Oryza sativa XAX1 Beta-1,2-xylosyltransferease XAX1

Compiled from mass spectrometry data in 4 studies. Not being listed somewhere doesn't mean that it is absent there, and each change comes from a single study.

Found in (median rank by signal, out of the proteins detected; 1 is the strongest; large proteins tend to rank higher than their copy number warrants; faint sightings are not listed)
seed — #1500 of 6000 (1 study)
leaf — #1800 of 7500 (3 studies, 1400 to 2700)
leaf (Oryza sativa with Magnaporthe oryzae) — #1500 of 2300 (1 study)
shoot — #2600 of 4300 (1 study)
shoot (Oryza sativa with Rhizoctonia solani) — #2800 of 4300 (1 study)